Chaetomium thermophilum CTHT_0029680 – Large ribosomal subunit protein uL29m

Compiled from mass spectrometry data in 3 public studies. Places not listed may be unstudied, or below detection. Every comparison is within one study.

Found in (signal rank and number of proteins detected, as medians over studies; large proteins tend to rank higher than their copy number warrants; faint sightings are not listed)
  cultured cells [rank 1500 of 5000 (1 study)]
  mycelium [rank 1600 of 3700 (1 study)]

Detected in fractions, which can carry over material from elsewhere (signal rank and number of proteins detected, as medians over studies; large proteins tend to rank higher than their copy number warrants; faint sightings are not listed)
  cultured cells, high-molecular-weight SEC fractions [rank 670 of 3000 (1 study)]